# Norvaline

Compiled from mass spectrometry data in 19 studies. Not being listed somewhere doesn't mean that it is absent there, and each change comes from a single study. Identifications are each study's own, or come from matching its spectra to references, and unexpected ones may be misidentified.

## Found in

• cultured cells (Escherichia coli); 3 studies
• feces (Homo sapiens); 2 studies
• urine (Homo sapiens); 2 studies
• cultured cells (Auxenochlorella protothecoides); 1 study
• cultured cells (Beauveria bassiana); 1 study
• blood plasma (Bos taurus); 1 study
• uterine fluid (Bos taurus); 1 study
• duodenum (Canis lupus familiaris); 1 study
• ileum (Canis lupus familiaris); 1 study
• colon (Canis lupus familiaris); 1 study
• rectum (Canis lupus familiaris); 1 study
• feces (Felis catus); 1 study
• blood serum (Homo sapiens); 1 study
• cecal contents (Mus musculus with Bacteroides thetaiotaomicron with Collinsella aerofaciens with Eubacterium rectale with Parabacteroides distasonis with Edwardsiella tarda with Clostridium sporogenes); 1 study
• cecal contents (Mus musculus with Bacteroides thetaiotaomicron); 1 study
• cecal contents (Mus musculus with Clostridium sporogenes); 1 study
• cecal contents (Mus musculus with Anaerostipes sp.); 1 study
• cecal contents (Mus musculus with Citrobacter portucalensis); 1 study
• feces (Mus musculus); 1 study
• feces (Mus musculus with Bacteroides thetaiotaomicron with Collinsella aerofaciens with Eubacterium rectale with Parabacteroides distasonis with Edwardsiella tarda); 1 study
• feces (Mus musculus with Bacteroides thetaiotaomicron with Collinsella aerofaciens with Eubacterium rectale with Parabacteroides distasonis with Edwardsiella tarda with Clostridium sporogenes); 1 study
• feces (Mus musculus with Bacteroides thetaiotaomicron); 1 study
• feces (Mus musculus with Clostridium sporogenes); 1 study
• feces (Mus musculus with Anaerostipes sp.); 1 study
• feces (Mus musculus with Citrobacter portucalensis); 1 study
• blood serum (Mus musculus with Citrobacter portucalensis); 1 study
• rumen fluid (Ovis aries); 1 study
• feces (Sus scrofa); 1 study
• feces (Sus scrofa with Escherichia coli); 1 study
• feces (microbial community with Canis lupus familiaris); 1 study
• feces (microbial community with Homo sapiens); 1 study

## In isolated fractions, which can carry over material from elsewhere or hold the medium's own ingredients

• cultured cells, culture medium (Escherichia coli); 1 study

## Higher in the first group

• cholelithiasis with Liver-Gallbladder Damp-Heat syndrome vs healthy — urine of adults with cholelithiasis vs urine of adults — 1.7x (n=28)
• cows with metritis vs matched cows without metritis, on the day of metritis diagnosis — uterine fluid of Holstein dairy cows — 2.9x (n=52)

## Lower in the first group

• Bacteroides thetaiotaomicron mono-colonization vs germ-free — cecal contents of adult male Swiss Webster mice — 2x (n=4)
• ridA knockout vs wild type — Salmonella enterica cells grown in M9 minimal medium — 2x (n=6)
• ridA Rid2 Rid7 triple knockout vs wild type — Salmonella enterica cells grown in M9 minimal medium — 1.9x (n=6)
• MOPS rich medium vs MOPS minimal medium, growth stages pooled — Escherichia coli BW25113 cells grown in MOPS rich medium vs Escherichia coli BW25113 cells grown in MOPS minimal medium with glucose — 7.3x (n=12)
• clindamycin with placebo (end of 21-day treatment) vs baseline — feces of healthy adult domestic shorthair research cats — 3.4x (n=4)
• Bacteroides thetaiotaomicron mono-colonization vs germ-free — feces of adult male Swiss Webster mice — 2.8x (n=4)

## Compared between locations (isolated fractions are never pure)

• colon vs ileum — intestinal contents of healthy adult dogs — 3.7x higher (n=6)